## GUCY1B3 (Guanylate cyclase) in Homo sapiens

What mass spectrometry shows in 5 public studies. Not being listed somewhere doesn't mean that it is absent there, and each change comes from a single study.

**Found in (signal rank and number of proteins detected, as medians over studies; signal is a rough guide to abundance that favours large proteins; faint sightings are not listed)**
* prefrontal cortex — no. 1000 of 8500 (1 study)
* proximal tubular epithelial cells — no. 2400 of 6400 (1 study)
* T-ALL cells — no. 2800 of 7500 (1 study)
* iPSC-derived astrocytes (Homo sapiens with JC polyomavirus) — no. 5000 of 7600 (1 study)

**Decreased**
* human Flp-In T-REx HEK293 cells inducibly expressing V5-FLAG-tagged GCase or empty vector; E326K GCase overexpression vs empty vector: 1.3-fold (n=2)